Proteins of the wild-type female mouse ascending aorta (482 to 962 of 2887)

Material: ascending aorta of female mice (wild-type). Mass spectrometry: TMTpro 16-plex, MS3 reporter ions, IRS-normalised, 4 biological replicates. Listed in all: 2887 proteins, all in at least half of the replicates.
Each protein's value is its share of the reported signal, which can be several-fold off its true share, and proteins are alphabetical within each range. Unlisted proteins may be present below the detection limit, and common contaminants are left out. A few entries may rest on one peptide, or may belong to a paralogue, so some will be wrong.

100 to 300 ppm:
- Abat (4-aminobutyrate aminotransferase, mitochondrial)
- Abce1 (ATP-binding cassette sub-family E member 1)
- Acad9 (Complex I assembly factor ACAD9, mitochondrial)
- Acads (Short-chain specific acyl-CoA dehydrogenase, mitochondrial)
- Acadsb (Short/branched chain specific acyl-CoA dehydrogenase, mitochondrial)
- Aco1 (Cytoplasmic aconitate hydratase)
- Acot9 (Acyl-coenzyme A thioesterase 9, mitochondrial)
- Afg3l2 (Mitochondrial inner membrane m-AAA protease component AFG3L2)
- Ago2 (Protein argonaute-2)
- Agrn (Agrin)
- Ahcy (Adenosylhomocysteinase)
- Ahcyl1 (S-adenosylhomocysteine hydrolase-like protein 1)
- Ahnak2 (AHNAK nucleoprotein 2)
- Aimp1 (Aminoacyl tRNA synthase complex-interacting multifunctional protein 1)
- Akr1a1 (Aldo-keto reductase family 1 member A1)
- Alcam (CD166 antigen)
- Aldh3a2 (Aldehyde dehydrogenase family 3 member A2)
- Aldh4a1 (Delta-1-pyrroline-5-carboxylate dehydrogenase, mitochondrial)
- Aldh7a1 (Alpha-aminoadipic semialdehyde dehydrogenase)
- Ank1 (Ankyrin-1)
- Ano10 (Anoctamin-10)
- Ap1b1 (AP-1 complex subunit beta-1)
- Ap2a2 (AP-2 complex subunit alpha-2)
- Ap2b1 (AP-2 complex subunit beta)
- Ap2s1 (AP-2 complex subunit sigma)
- Apoa1 (Apolipoprotein A-I)
- Apoa4 (Apolipoprotein A-IV)
- Apool (MICOS complex subunit Mic27)
- Aqp1 (Aquaporin-1)
- Arf4 (ADP-ribosylation factor 4)
- Armc10 (Armadillo repeat-containing protein 10)
- Arpc3 (Actin-related protein 2/3 complex subunit 3)
- Arpc4 (Actin-related protein 2/3 complex subunit 4)
- Arpc5 (Actin-related protein 2/3 complex subunit 5)
- Atic (Bifunctional purine biosynthesis protein ATIC)
- Atp1a2 (Sodium/potassium-transporting ATPase subunit alpha-2)
- Atp2a3 (Sarcoplasmic/endoplasmic reticulum calcium ATPase 3)
- Atp5f1e (ATP synthase F(1) complex subunit epsilon, mitochondrial)
- Atp5mf (ATP synthase F(0) complex subunit f, mitochondrial)
- Atp5mg (ATP synthase F(0) complex subunit g, mitochondrial)
- Bag3 (BAG family molecular chaperone regulator 3)
- Bcat2 (Branched-chain-amino-acid aminotransferase, mitochondrial)
- Blmh (Bleomycin hydrolase)
- C4b (Complement C4-B)
- Cad (Multifunctional protein CAD)
- Calu (Calumenin)
- Camk2g (Calcium/calmodulin-dependent protein kinase type II subunit gamma)
- Capn1 (Calpain-1 catalytic subunit)
- Capns1 (Calpain small subunit 1)
- Capza1 (F-actin-capping protein subunit alpha-1)
- Capza2 (F-actin-capping protein subunit alpha-2)
- Cat (Catalase)
- Cav2 (Caveolin-2)
- Cavin2 (Caveolae-associated protein 2)
- Ccn2 (CCN family member 2)
- Cct4 (T-complex protein 1 subunit delta)
- Cd109 (CD109 antigen)
- Cd36 (Platelet glycoprotein 4)
- Cd47 (Leukocyte surface antigen CD47)
- Cd81 (CD81 antigen)
- Cdc37 (Hsp90 co-chaperone Cdc37)
- Ces1d (Carboxylesterase 1D)
- Cfl2 (Cofilin-2)
- Chchd3 (MICOS complex subunit Mic19)
- Cisd1 (CDGSH iron-sulfur domain-containing protein 1)
- Ckap5 (Cytoskeleton-associated protein 5)
- Clic4 (Chloride intracellular channel protein 4)
- Cma1 (Chymase)
- Cndp2 (Cytosolic non-specific dipeptidase)
- Col12a1 (Collagen alpha-1(XII) chain)
- Col24a1 (Collagen alpha-1(XXIV) chain)
- Col2a1 (Collagen alpha-1(II) chain)
- Col4a1 (Collagen alpha-1(IV) chain)
- Comt (Catechol O-methyltransferase)
- Copg1 (Coatomer subunit gamma-1)
- Cops2 (COP9 signalosome complex subunit 2)
- Coro1b (Coronin-1B)
- Cox4i1 (Cytochrome c oxidase subunit 4 isoform 1, mitochondrial)
- Cox6b1 (Cytochrome c oxidase subunit 6B1)
- Cox6c (Cytochrome c oxidase subunit 6C)
- Cpe (Carboxypeptidase E)
- Cpne3 (Copine-3)
- Cpt1a (Carnitine O-palmitoyltransferase 1, liver isoform)
- Cpt2 (Carnitine O-palmitoyltransferase 2, mitochondrial)
- Crip1 (Cysteine-rich protein 1)
- Crip2 (Cysteine-rich protein 2)
- Ctnnd1 (Catenin delta-1)
- Cttn (Src substrate cortactin)
- Cycs (Cytochrome c, somatic)
- Cyfip1 (Cytoplasmic FMR1-interacting protein 1)
- Dapk3 (Death-associated protein kinase 3)
- Dbt (Lipoamide acyltransferase component of branched-chain alpha-keto acid dehydrogenase complex, mitochondrial)
- Dctn1 (Dynactin subunit 1)
- Dctn2 (Dynactin subunit 2)
- Ddah2 (Putative hydrolase DDAH2)
- Ddx17 (Probable ATP-dependent RNA helicase DDX17)
- Ddx5 (Probable ATP-dependent RNA helicase DDX5)
- Dhrs1 (Dehydrogenase/reductase SDR family member 1)
- Dhrs4 (Dehydrogenase/reductase SDR family member 4)
- Dhrs7 (Dehydrogenase/reductase SDR family member 7)
- Dhx15 (ATP-dependent RNA helicase DHX15)
- Dhx9 (ATP-dependent RNA helicase A)
- Dnaja1 (DnaJ homolog subfamily A member 1)
- Dnaja2 (DnaJ homolog subfamily A member 2)
- Dnm1l (Dynamin-1-like protein)
- Dnm2 (Dynamin-2)
- Dnpep (Aspartyl aminopeptidase)
- Dpep1 (Dipeptidase 1)
- Dpp3 (Dipeptidyl peptidase 3)
- Dst (Dystonin)
- Dync1i2 (Cytoplasmic dynein 1 intermediate chain 2)
- Dync1li1 (Cytoplasmic dynein 1 light intermediate chain 1)
- Dynll1 (Dynein light chain 1, cytoplasmic)
- Eci2 (Enoyl-CoA delta isomerase 2)
- Eea1 (Early endosome antigen 1)
- Eef1b (Elongation factor 1-beta)
- Eef1d (Elongation factor 1-delta)
- Efemp2 (EGF-containing fibulin-like extracellular matrix protein 2)
- Eftud2 (116 kDa U5 small nuclear ribonucleoprotein component)
- Ehd1 (EH domain-containing protein 1)
- Eif2s1 (Eukaryotic translation initiation factor 2 subunit 1)
- Eif2s3x (Eukaryotic translation initiation factor 2 subunit 3, X-linked)
- Eif3a (Eukaryotic translation initiation factor 3 subunit A)
- Eif3b (Eukaryotic translation initiation factor 3 subunit B)
- Eif3c (Eukaryotic translation initiation factor 3 subunit C)
- Eif4a1 (Eukaryotic initiation factor 4A-I)
- Eif4a2 (Eukaryotic initiation factor 4A-II)
- Eif4a3 (Eukaryotic initiation factor 4A-III)
- Emd (Emerin)
- Eml1 (Echinoderm microtubule-associated protein-like 1)
- Eml2 (Echinoderm microtubule-associated protein-like 2)
- Endod1 (Endonuclease domain-containing 1 protein)
- Enpp1 (Ectonucleotide pyrophosphatase/phosphodiesterase family member 1)
- Entpd2 (Ectonucleoside triphosphate diphosphohydrolase 2)
- Epb41l2 (Band 4.1-like protein 2)
- Erlin2 (Erlin-2)
- Erp44 (Endoplasmic reticulum resident protein 44)
- FAM120A (Constitutive coactivator of PPAR-gamma-like protein 1)
- Fasn (Fatty acid synthase)
- Fbl (rRNA 2'-O-methyltransferase fibrillarin)
- Fbln2 (Fibulin-2)
- Fgl2 (Fibroleukin)
- Fkbp9 (Peptidyl-prolyl cis-trans isomerase FKBP9)
- Flnb (Filamin-B)
- Flot1 (Flotillin-1)
- Fmo1 (Flavin-containing monooxygenase 1)
- G6pdx (Glucose-6-phosphate 1-dehydrogenase X)
- Gatd3 (Glutamine amidotransferase-like class 1 domain-containing protein 3, mitochondrial)
- Gcn1 (Stalled ribosome sensor GCN1)
- Gdi1 (Rab GDP dissociation inhibitor alpha)
- Get3 (ATPase GET3)
- Gk (Glycerol kinase)
- Gm17087 (Predicted gene 17087)
- Gnas (Guanine nucleotide-binding protein G(s) subunit alpha isoforms XLas)
- Gnb1 (Guanine nucleotide-binding protein G(I)/G(S)/G(T) subunit beta-1)
- Gnb2 (Guanine nucleotide-binding protein G(I)/G(S)/G(T) subunit beta-2)
- Gpc6 (Glypican-6)
- Grb2 (Growth factor receptor-bound protein 2)
- Gspt1 (Eukaryotic peptide chain release factor GTP-binding subunit ERF3A)
- Gstk1 (Glutathione S-transferase kappa 1)
- Gucy1a1 (Guanylate cyclase soluble subunit alpha-1)
- Gucy1b1 (Guanylate cyclase soluble subunit beta-1)
- H2ac20 (Histone H2A type 2-C)
- H2ac4 (Histone H2A type 1-B)
- Hadh (Hydroxyacyl-coenzyme A dehydrogenase, mitochondrial)
- Hapln1 (Hyaluronan and proteoglycan link protein 1)
- Hars1 (Histidine--tRNA ligase, cytoplasmic)
- Hdgfl3 (Hepatoma-derived growth factor-related protein 3)
- Hdlbp (Vigilin)
- Hnrnpab (Heterogeneous nuclear ribonucleoprotein A/B)
- Hnrnpc (Heterogeneous nuclear ribonucleoproteins C1/C2)
- Hnrnpd (Heterogeneous nuclear ribonucleoprotein D0)
- Hnrnpr (Heterogeneous nuclear ribonucleoprotein R)
- Hsd17b11 (Estradiol 17-beta-dehydrogenase 11)
- Hsd17b12 (Very-long-chain 3-oxoacyl-CoA reductase)
- Hsd17b4 (Peroxisomal multifunctional enzyme type 2)
- Hspb6 (Heat shock protein beta-6)
- Hsph1 (Heat shock protein 105 kDa)
- Idh3g (Isocitrate dehydrogenase [NAD] subunit gamma 1, mitochondrial)
- Ighg2c (Immunoglobulin heavy constant gamma 2C)
- Ilf3 (Interleukin enhancer-binding factor 3)
- Irag1 (Inositol 1,4,5-triphosphate receptor associated 1)
- Itga1 (Integrin alpha-1)
- Itga3 (Integrin alpha-3)
- Itga5 (Integrin alpha-5)
- Itga9 (Integrin alpha-9)
- Itgb5 (Integrin beta-5)
- Itih4 (Inter alpha-trypsin inhibitor, heavy chain 4)
- Jph2 (Junctophilin-2)
- Jup (Junction plakoglobin)
- Kars1 (Lysine--tRNA ligase)
- Klc1 (Kinesin light chain 1)
- Kpnb1 (Importin subunit beta-1)
- Ktn1 (Kinectin)
- Lamp1 (Lysosome-associated membrane glycoprotein 1)
- Lap3 (Cytosol aminopeptidase)
- Lasp1 (LIM and SH3 domain protein 1)
- Letm1 (Mitochondrial proton/calcium exchanger protein)
- Lman2 (Vesicular integral-membrane protein VIP36)
- Lnpep (Leucyl-cystinyl aminopeptidase)
- Lonp1 (Lon protease homolog, mitochondrial)
- Loxl3 (Lysyl oxidase homolog 3)
- Lrpap1 (Alpha-2-macroglobulin receptor-associated protein)
- Lrpprc (Leucine-rich PPR motif-containing protein, mitochondrial)
- Lrrc59 (Leucine-rich repeat-containing protein 59)
- Lta4h (Leukotriene A-4 hydrolase)
- Macf1 (Microtubule-actin cross-linking factor 1, isoforms 1/2/3/4)
- Macroh2a2 (Core histone macro-H2A.2)
- Maoa (Amine oxidase [flavin-containing] A)
- Map1a (Microtubule-associated protein 1A)
- Map4 (Microtubule-associated protein 4)
- Matr3 (Matrin-3)
- Mccc1 (Methylcrotonoyl-CoA carboxylase subunit alpha, mitochondrial)
- Mccc2 (Methylcrotonoyl-CoA carboxylase beta chain, mitochondrial)
- Mcpt4 (Mast cell protease 4)
- Mesd (LRP chaperone MESD)
- Mettl7a1 (Methyltransferase-like 7A1)
- Mfap5 (Microfibrillar-associated protein 5)
- Mical1 ([F-actin]-monooxygenase MICAL1)
- Mical2 ([F-actin]-monooxygenase MICAL2)
- Mlec (Malectin)
- Mpc2 (Mitochondrial pyruvate carrier 2)
- Mpp1 (55 kDa erythrocyte membrane protein)
- Mrc1 (Macrophage mannose receptor 1)
- Mtarc2 (Mitochondrial amidoxime reducing component 2)
- Mtco2 (Cytochrome c oxidase subunit 2)
- Mtdh (Protein LYRIC)
- Mthfd1 (C-1-tetrahydrofolate synthase, cytoplasmic)
- Mvp (Major vault protein)
- Myl12b (Myosin regulatory light chain 12B)
- Myo1e (Unconventional myosin-Ie)
- Naxd (ATP-dependent (S)-NAD(P)H-hydrate dehydratase)
- Ndufa10 (NADH dehydrogenase [ubiquinone] 1 alpha subcomplex subunit 10, mitochondrial)
- Ndufa13 (NADH dehydrogenase [ubiquinone] 1 alpha subcomplex subunit 13)
- Ndufa4 (Cytochrome c oxidase subunit NDUFA4)
- Ndufa6 (NADH dehydrogenase [ubiquinone] 1 alpha subcomplex subunit 6)
- Ndufa7 (NADH dehydrogenase [ubiquinone] 1 alpha subcomplex subunit 7)
- Ndufa8 (NADH dehydrogenase [ubiquinone] 1 alpha subcomplex subunit 8)
- Ndufa9 (NADH dehydrogenase [ubiquinone] 1 alpha subcomplex subunit 9, mitochondrial)
- Ndufb10 (NADH dehydrogenase [ubiquinone] 1 beta subcomplex subunit 10)
- Ndufc2 (NADH dehydrogenase [ubiquinone] 1 subunit C2)
- Ndufs2 (NADH dehydrogenase [ubiquinone] iron-sulfur protein 2, mitochondrial)
- Ndufs3 (NADH dehydrogenase [ubiquinone] iron-sulfur protein 3, mitochondrial)
- Ndufs4 (NADH dehydrogenase [ubiquinone] iron-sulfur protein 4, mitochondrial)
- Ndufs7 (NADH dehydrogenase [ubiquinone] iron-sulfur protein 7, mitochondrial)
- Ndufv1 (NADH dehydrogenase [ubiquinone] flavoprotein 1, mitochondrial)
- Nexn (Nexilin)
- Nono (Non-POU domain-containing octamer-binding protein)
- Npepps (Puromycin-sensitive aminopeptidase)
- Npm1 (Nucleophosmin)
- Npr1 (Atrial natriuretic peptide receptor 1)
- Nptn (Neuroplastin)
- Nqo1 (NAD(P)H dehydrogenase [quinone] 1)
- Ntn1 (Netrin-1)
- Nucb1 (Nucleobindin-1)
- Numa1 (Nuclear mitotic apparatus protein 1)
- Ola1 (Obg-like ATPase 1)
- Opa1 (Dynamin-like GTPase OPA1, mitochondrial)
- Ostc (Oligosaccharyltransferase complex subunit OSTC)
- Pabpc1 (Polyadenylate-binding protein 1)
- Pafah1b1 (Platelet-activating factor acetylhydrolase IB subunit beta)
- Palld (Palladin)
- Park7 (Parkinson disease protein 7 homolog)
- Pawr (PRKC apoptosis WT1 regulator protein)
- Pbxip1 (Pre-B-cell leukemia transcription factor-interacting protein 1)
- Pc (Pyruvate carboxylase, mitochondrial)
- Pcbp1 (Poly(rC)-binding protein 1)
- Pcca (Propionyl-CoA carboxylase alpha chain, mitochondrial)
- Pccb (Propionyl-CoA carboxylase beta chain, mitochondrial)
- Pck2 (Phosphoenolpyruvate carboxykinase [GTP], mitochondrial)
- Pdcd6 (Programmed cell death protein 6)
- Pde5a (cGMP-specific 3',5'-cyclic phosphodiesterase)
- Pdgfrb (Platelet-derived growth factor receptor beta)
- Pdha1 (Pyruvate dehydrogenase E1 component subunit alpha, somatic form, mitochondrial)
- Pdia6 (Protein disulfide-isomerase A6)
- Pdlim4 (PDZ and LIM domain protein 4)
- Pdp1 ([Pyruvate dehydrogenase [acetyl-transferring]]-phosphatase 1, mitochondrial)
- Pgd (6-phosphogluconate dehydrogenase, decarboxylating)
- Pi15 (Peptidase inhibitor 15)
- Picalm (Phosphatidylinositol-binding clathrin assembly protein)
- Pik3r3 (Phosphatidylinositol 3-kinase regulatory subunit gamma)
- Pitrm1 (Presequence protease, mitochondrial)
- Plcd1 (1-phosphatidylinositol 4,5-bisphosphate phosphodiesterase delta-1)
- Plg (Plasminogen)
- Plin1 (Perilipin-1)
- Plxnb2 (Plexin-B2)
- Ppp2ca (Serine/threonine-protein phosphatase 2A catalytic subunit alpha isoform)
- Ppp2r2a (Serine/threonine-protein phosphatase 2A 55 kDa regulatory subunit B alpha isoform)
- Prdx2 (Peroxiredoxin-2)
- Prdx3 (Thioredoxin-dependent peroxide reductase, mitochondrial)
- Prdx4 (Peroxiredoxin-4)
- Prdx5 (Peroxiredoxin-5, mitochondrial)
- Prdx6 (Peroxiredoxin-6)
- Prkar1a (cAMP-dependent protein kinase type I-alpha regulatory subunit)
- Prkcsh (Glucosidase 2 subunit beta)
- Prmt1 (Protein arginine N-methyltransferase 1)
- Prpf8 (Pre-mRNA-processing-splicing factor 8)
- Psip1 (PC4 and SFRS1-interacting protein)
- Psma3 (Proteasome subunit alpha type-3)
- Psma4 (Proteasome subunit alpha type-4)
- Psma6 (Proteasome subunit alpha type-6)
- Psma7 (Proteasome subunit alpha type-7)
- Psmb5 (Proteasome subunit beta type-5)
- Psmb6 (Proteasome subunit beta type-6)
- Psmc1 (26S proteasome regulatory subunit 4)
- Psmc2 (26S proteasome regulatory subunit 7)
- Psmc3 (26S proteasome regulatory subunit 6A)
- Psmc4 (26S proteasome regulatory subunit 6B)
- Psmc5 (26S proteasome regulatory subunit 8)
- Psmd1 (26S proteasome non-ATPase regulatory subunit 1)
- Psmd11 (26S proteasome non-ATPase regulatory subunit 11)
- Psmd12 (26S proteasome non-ATPase regulatory subunit 12)
- Psmd13 (26S proteasome non-ATPase regulatory subunit 13)
- Psmd3 (26S proteasome non-ATPase regulatory subunit 3)
- Psmd6 (26S proteasome non-ATPase regulatory subunit 6)
- Psme1 (Proteasome activator complex subunit 1)
- Ptges3 (Prostaglandin E synthase 3)
- Purb (Transcriptional regulator protein Pur-beta)
- Pzp (Pregnancy zone protein)
- Rab18 (Ras-related protein Rab-18)
- Rab1a (Ras-related protein Rab-1A)
- Rab1b (Ras-related protein Rab-1B)
- Ralb (Ras-related protein Ral-B)
- Ran (GTP-binding nuclear protein Ran)
- Rap1a (Ras-related protein Rap-1A)
- Rarres2 (Retinoic acid receptor responder protein 2)
- Rars1 (Arginine--tRNA ligase, cytoplasmic)
- Rbmxl1 (RNA binding motif protein, X-linked-like-1)
- Rbp1 (Retinol-binding protein 1)
- Rdx (Radixin)
- Reep5 (Receptor expression-enhancing protein 5)
- Rer1 (Protein RER1)
- Rhoa (Transforming protein RhoA)
- Rock2 (Rho-associated protein kinase 2)
- Rpl10 (Large ribosomal subunit protein uL16)
- Rpl11 (Large ribosomal subunit protein uL5)
- Rpl13 (Large ribosomal subunit protein eL13)
- Rpl14 (Large ribosomal subunit protein eL14)
- Rpl15 (Large ribosomal subunit protein eL15)
- Rpl17 (Large ribosomal subunit protein uL22)
- Rpl19 (Large ribosomal subunit protein eL19)
- Rpl21 (Large ribosomal subunit protein eL21)
- Rpl24 (Large ribosomal subunit protein eL24)
- Rpl26 (Large ribosomal subunit protein uL24)
- Rpl27 (Large ribosomal subunit protein eL27)
- Rpl28 (Large ribosomal subunit protein eL28)
- Rpl29 (Large ribosomal subunit protein eL29)
- Rpl30 (Large ribosomal subunit protein eL30)
- Rpl32 (Large ribosomal subunit protein eL32)
- Rpl34 (Large ribosomal subunit protein eL34)
- Rpl36a (Large ribosomal subunit protein eL42)
- Rpl8 (Large ribosomal subunit protein uL2)
- Rpl9 (Large ribosomal subunit protein uL6)
- Rps12 (Small ribosomal subunit protein eS12)
- Rps14 (Small ribosomal subunit protein uS11)
- Rps15a (Small ribosomal subunit protein uS8)
- Rps18 (Small ribosomal subunit protein uS13)
- Rps20 (Small ribosomal subunit protein uS10)
- Rps4x (Small ribosomal subunit protein eS4)
- Rps6 (Small ribosomal subunit protein eS6)
- Rps8 (Small ribosomal subunit protein eS8)
- Rpsa (Small ribosomal subunit protein uS2)
- Rtn3 (Reticulon-3)
- Ruvbl1 (RuvB-like 1)
- S100a11 (Protein S100-A11)
- Samm50 (Sorting and assembly machinery component 50 homolog)
- Sars1 (Serine--tRNA ligase, cytoplasmic)
- Scarb2 (Lysosome membrane protein 2)
- Scube3 (Signal peptide, CUB and EGF-like domain-containing protein 3)
- Sdhc (Succinate dehydrogenase cytochrome b560 subunit, mitochondrial)
- Sec23a (Protein transport protein Sec23A)
- Sec24d (Sec24-related gene family, member D (S. cerevisiae))
- Selenbp1 (Methanethiol oxidase)
- Septin9 (Septin-9)
- Serpinb6b (NK13)
- Sf3b1 (Splicing factor 3B subunit 1)
- Sf3b2 (Splicing factor 3B subunit 2)
- Sf3b3 (Splicing factor 3B subunit 3)
- Sfpq (Splicing factor, proline- and glutamine-rich)
- Sgcb (Beta-sarcoglycan)
- Sgce (Epsilon-sarcoglycan)
- Sgcg (Gamma-sarcoglycan)
- Slc25a1 (Tricarboxylate transport protein, mitochondrial)
- Slc25a11 (Mitochondrial 2-oxoglutarate/malate carrier protein)
- Slc25a20 (Mitochondrial carnitine/acylcarnitine carrier protein)
- Slc25a24 (Mitochondrial adenyl nucleotide antiporter SLC25A24)
- Slc44a2 (Choline transporter-like protein 2)
- Smc1a (Structural maintenance of chromosomes protein 1A)
- Smc3 (Structural maintenance of chromosomes protein 3)
- Snrnp200 (U5 small nuclear ribonucleoprotein 200 kDa helicase)
- Snrpd2 (Small nuclear ribonucleoprotein Sm D2)
- Snta1 (Alpha-1-syntrophin)
- Snx18 (Sorting nexin-18)
- Snx9 (Sorting nexin-9)
- Sost (Sclerostin)
- Spcs2 (Signal peptidase complex subunit 2)
- Spr (Sepiapterin reductase)
- Sqor (Sulfide:quinone oxidoreductase, mitochondrial)
- Srpx2 (Sushi repeat-containing protein SRPX2)
- Ssb (Lupus La protein homolog)
- Ssr1 (Translocon-associated protein subunit alpha)
- St13 (Hsc70-interacting protein)
- Stat3 (Signal transducer and activator of transcription 3)
- Stom (Stomatin)
- Strap (Serine-threonine kinase receptor-associated protein)
- Stt3a (Dolichyl-diphosphooligosaccharide--protein glycosyltransferase subunit STT3A)
- Stt3b (Dolichyl-diphosphooligosaccharide--protein glycosyltransferase subunit STT3B)
- Stxbp1 (Syntaxin-binding protein 1)
- Sun1 (SUN domain-containing protein 1)
- Susd2 (Sushi domain-containing protein 2)
- Syncrip (Heterogeneous nuclear ribonucleoprotein Q)
- Synpo (Synaptopodin)
- Sypl1 (Synaptophysin-like protein 1)
- Taldo1 (Transaldolase)
- Tardbp (TAR DNA-binding protein 43)
- Tars1 (Threonine--tRNA ligase 1, cytoplasmic)
- Thbs1 (Thrombospondin-1)
- Timm44 (Mitochondrial import inner membrane translocase subunit TIM44)
- Tjp2 (Tight junction protein 2)
- Tmed10 (Transmembrane emp24 domain-containing protein 10)
- Tmed2 (Transmembrane emp24 domain-containing protein 2)
- Tmed9 (Transmembrane emp24 domain-containing protein 9)
- Tmpo (Lamina-associated polypeptide 2, isoforms alpha/zeta)
- Tmx3 (Protein disulfide-isomerase TMX3)
- Tomm70 (Mitochondrial import receptor subunit TOM70)
- Tpm3-rs7 (Tropomyosin 3, related sequence 7)
- Tpm4 (Tropomyosin alpha-4 chain)
- Tppp3 (Tubulin polymerization-promoting protein family member 3)
- Trap1 (Heat shock protein 75 kDa, mitochondrial)
- Tubb2a (Tubulin beta-2A chain)
- Tubb4a (Tubulin beta-4A chain)
- Tubb4b (Tubulin beta-4B chain)
- Twf1 (Twinfilin-1)
- Txn (Thioredoxin)
- Txndc5 (Thioredoxin domain-containing protein 5)
- Ube2v1 (Ubiquitin-conjugating enzyme E2 variant 1)
- Ucp1 (Mitochondrial brown fat uncoupling protein 1)
- Ugp2 (UTP--glucose-1-phosphate uridylyltransferase)
- Upf1 (Regulator of nonsense transcripts 1)
- Uqcrb (Cytochrome b-c1 complex subunit 7)
- Uqcrfs1 (Cytochrome b-c1 complex subunit Rieske, mitochondrial)
- Uqcrq (Cytochrome b-c1 complex subunit 8)
- Uso1 (General vesicular transport factor p115)
- Usp5 (Ubiquitin carboxyl-terminal hydrolase 5)
- Vars1 (Valine--tRNA ligase)
- Vasp (Vasodilator-stimulated phosphoprotein)
- Vps29 (Vacuolar protein sorting-associated protein 29)
- Vps35 (Vacuolar protein sorting-associated protein 35)
- Vwa1 (von Willebrand factor A domain-containing protein 1)
- Vwa5a (von Willebrand factor A domain-containing protein 5A)
- Vwf (von Willebrand factor)
- Xirp1 (Xin actin-binding repeat-containing protein 1)
- Xpo1 (Exportin-1)
- Yars1 (Tyrosine--tRNA ligase, cytoplasmic)
- Ywhab (14-3-3 protein beta/alpha)
- Ywhae (14-3-3 protein epsilon)
- Ywhaq (14-3-3 protein theta)
- Zmpste24 (CAAX prenyl protease 1 homolog)

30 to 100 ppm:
- Ano6 (Anoctamin-6)
- App (Amyloid-beta precursor protein)
- Arf6 (ADP-ribosylation factor 6)
- Crat (Carnitine O-acetyltransferase)
- Csad (Cysteine sulfinic acid decarboxylase)
- Farsb (Phenylalanine--tRNA ligase beta subunit)
- Fkbp4 (Peptidyl-prolyl cis-trans isomerase FKBP4)
- Flot2 (Flotillin-2)
- Gc (Vitamin D-binding protein)
- Hmga1 (High mobility group protein HMG-I/HMG-Y)
- Mfsd10 (Major facilitator superfamily domain-containing protein 10)
- Mtch2 (Mitochondrial carrier homolog 2)
- Nap1l1 (Nucleosome assembly protein 1-like 1)
- Nipsnap2 (Protein NipSnap homolog 2)
- Nsf (Vesicle-fusing ATPase)
- Pebp1 (Phosphatidylethanolamine-binding protein 1)
- Rab5c (Ras-related protein Rab-5C)
- Rala (Ras-related protein Ral-A)
- Rhob (Rho-related GTP-binding protein RhoB)
- Rps5 (Small ribosomal subunit protein uS7)
- Serpinf1 (Pigment epithelium-derived factor)
- Sri (Sorcin)
- Tmed7 (Transmembrane p24-trafficking protein 7)